## BT_4703 (Chloromuconate cycloisomerase), Bacteroides thetaiotaomicron

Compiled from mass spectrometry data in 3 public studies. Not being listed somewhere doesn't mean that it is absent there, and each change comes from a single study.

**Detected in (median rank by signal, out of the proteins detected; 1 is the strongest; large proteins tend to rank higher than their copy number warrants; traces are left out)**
- cultured cells [#1000 of 1700 (2 studies)]

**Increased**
- BT1221 (G6PDH) deletion vs wild type — whole cells of Bacteroides thetaiotaomicron VPI-5482 — 1.5-fold (n=6)
- rokA (glucokinase) deletion vs wild type — whole cells of Bacteroides thetaiotaomicron VPI-5482 — 1.6-fold (n=5)
- rokA deletion in ppGpp0 background vs ppGpp0 alone — whole cells of Bacteroides thetaiotaomicron VPI-5482 — 1.7-fold (n=6)